## Proteins co-purified with Flag-TSC22D1 from rat INS-1E beta cells at low (2 mM) glucose

INS-1E is a rat insulinoma line widely used as a model of pancreatic beta cells because it secretes insulin in response to glucose. The cells were transiently transfected with Flag-tagged TSC22D1 or an empty Flag vector. They were then briefly starved in Krebs-Ringer buffer and held at 2 mM glucose for one hour before anti-Flag immunoprecipitation. TSC22D1 is a leucine-zipper protein of the TSC22 domain family that the study identifies as a suppressor of insulin secretion and a partner of the transcription factor FoxO1.

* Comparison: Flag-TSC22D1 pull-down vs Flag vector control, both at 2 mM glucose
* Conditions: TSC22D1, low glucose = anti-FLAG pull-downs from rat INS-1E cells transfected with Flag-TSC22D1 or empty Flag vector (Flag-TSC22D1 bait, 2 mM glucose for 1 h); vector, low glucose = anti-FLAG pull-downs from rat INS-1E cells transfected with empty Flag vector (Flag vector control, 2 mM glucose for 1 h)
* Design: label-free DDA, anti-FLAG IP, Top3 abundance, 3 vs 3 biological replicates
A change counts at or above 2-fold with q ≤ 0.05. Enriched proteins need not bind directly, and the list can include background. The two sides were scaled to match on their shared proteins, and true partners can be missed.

Of 486 proteins compared, 26 were enriched.

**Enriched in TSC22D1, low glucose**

| gene | protein name | fold change | replicates agreeing |
| --- | --- | --- | --- |
| Tsc22d1 | TSC22 domain family protein 1 | 8900x | 3/3 |
| Elob | Elongin-B | 49x | 3/3 |
| Tsc22d4 | TSC22 domain family protein 4 | 47x | 3/3 |
| Hspa8 | Heat shock cognate 71 kDa protein | 44x | 3/3 |
| Eloc | Elongin-C | 43x | 3/3 |
| Hnrnpm | Heterogeneous nuclear ribonucleoprotein M | 29x | 3/3 |
| Dnajb6 | DnaJ homolog subfamily B member 6 | 17x | 3/3 |
| Hsph1 | Heat shock protein 105 kDa | 12x | 3/3 |
| Zwint | Outer kinetochore KNL1 complex subunit ZWINT | 9.4x | 3/3 |
| Ubqln1 | Ubiquilin-1 | 8.5x | 3/3 |
| Dnaja2 | DnaJ homolog subfamily A member 2 | 8.4x | 3/3 |
| Arglu1 | Arginine and glutamate-rich protein 1 | 6.5x | 3/3 |
| Nucks1 | Nuclear ubiquitous casein and cyclin-dependent kinase substrate 1 | 5.8x | 3/3 |
| Tuba1c | Tubulin alpha-1C chain | 5.5x | 3/3 |
| Ddx46 | Probable ATP-dependent RNA helicase DDX46 | 4.9x | 3/3 |
| Dars1 | Aspartate--tRNA ligase, cytoplasmic | 3.8x | 3/3 |
| Uba52 | Ubiquitin-ribosomal protein eL40 fusion protein | 3.4x | 3/3 |
| Tubb2a | Tubulin beta-2A chain | 3.4x | 3/3 |
| Scgn | Secretagogin | 3.3x | 3/3 |
| Tubb5 | Tubulin beta-5 chain | 3.2x | 3/3 |
| Plrg1 | Pleiotropic regulator 1 | 3.2x | 3/3 |
| Hadha | Trifunctional enzyme subunit alpha, mitochondrial | 3.1x | 3/3 |
| Park7 | Parkinson disease protein 7 homolog | 2.8x | 3/3 |
| Abhd6 | Monoacylglycerol lipase ABHD6 | 2.6x | 3/3 |
| Tubb4b | Tubulin beta-4B chain | 2.5x | 3/3 |
| Eef1a1 | Elongation factor 1-alpha 1 | 2.2x | 3/3 |

Besides the bait, the strongest co-purifying proteins include Elongin-B and Elongin-C, which form the adaptor module of Cullin-RING ubiquitin ligases, and the family member TSC22D4, which can pair with TSC22D1 through its leucine zipper. Several chaperones (Hspa8, Dnajb6, Dnaja2, Hsph1) also co-purify, which is often seen with an overexpressed bait. RNA-processing proteins such as Hnrnpm, Ddx46 and Plrg1, tubulins, and the insulin-secretion regulator secretagogin (Scgn) are enriched more modestly.